Uncharacterized protein (CHLRE_12g545850v5) in Chlamydomonas reinhardtii

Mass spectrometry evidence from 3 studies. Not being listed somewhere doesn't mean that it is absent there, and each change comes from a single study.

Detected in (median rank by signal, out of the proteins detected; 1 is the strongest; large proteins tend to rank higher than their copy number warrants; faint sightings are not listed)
* cultured cells | #2700 of 11000 (1 study)

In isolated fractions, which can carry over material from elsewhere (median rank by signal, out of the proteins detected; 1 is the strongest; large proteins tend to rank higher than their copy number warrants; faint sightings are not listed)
* cultured cells, cilia | #140 of 820 (1 study)
* cilia | #220 of 1100 (1 study)